Macaca fascicularis Heterogeneous nuclear ribonucleoprotein U (HNRNPU) [A0A2K5TPK4]

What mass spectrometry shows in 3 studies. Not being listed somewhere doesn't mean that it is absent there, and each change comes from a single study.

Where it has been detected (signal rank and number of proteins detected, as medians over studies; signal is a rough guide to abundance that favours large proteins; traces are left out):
- cerebral cortex — no. 400 of 5300 (1 study)
- spinal cord — no. 630 of 5200 (1 study)
- liver — no. 1200 of 4300 (1 study)

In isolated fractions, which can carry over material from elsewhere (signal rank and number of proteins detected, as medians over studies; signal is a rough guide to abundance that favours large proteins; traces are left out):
- cerebral cortex, synaptosomes — no. 1400 of 7900 (1 study)